**Drosophila melanogaster Ankyrin repeat domain-containing protein 54 (Dmel\CG10809)**

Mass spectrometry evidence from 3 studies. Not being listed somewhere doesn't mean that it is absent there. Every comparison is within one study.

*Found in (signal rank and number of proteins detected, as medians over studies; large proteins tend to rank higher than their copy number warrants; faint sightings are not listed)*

• prepupa: no. 4500 of 6900 (1 study)

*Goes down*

• dissected guts of adult female Drosophila melanogaster; P. entomophila infection (16 h) vs uninfected: 1.6-fold (n=5)

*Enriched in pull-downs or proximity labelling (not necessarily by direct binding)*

• DNA pull-downs of in vitro assembled chromatin from Drosophila melanogaster embryo extract incubated with adult head nuclear extract; meta-loop anchor L34_A39 DNA vs control DNA pull-down: 2-fold (n=3)